# VIT_18s0001g08250 – Tubulin alpha chain, Vitis vinifera [A5BZF5]

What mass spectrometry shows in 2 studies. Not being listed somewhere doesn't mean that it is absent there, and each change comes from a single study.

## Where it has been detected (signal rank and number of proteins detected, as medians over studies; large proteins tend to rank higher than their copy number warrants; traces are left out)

- leaf petiole — no. 200 of 3900 (1 study)
- young leaf (Vitis vinifera with Grapevine red blotch virus) — no. 180 of 2400 (1 study)
- leaf petiole (Vitis vinifera with Grapevine red blotch virus) — no. 260 of 4000 (1 study)
- young leaf — no. 210 of 2400 (1 study)
- leaf (Vitis vinifera with Grapevine red blotch virus) — no. 330 of 3000 (1 study)
- leaf — no. 380 of 2900 (1 study)

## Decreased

- veraison vs pre-veraison [berry mesocarp of Niagara Rosada grapevine]: 4.1× (n=3)
- post-veraison vs pre-veraison [berry mesocarp of Niagara Rosada grapevine]: 12× (n=3)
- post-veraison vs veraison [berry mesocarp of Niagara Rosada grapevine]: 2.8× (n=3)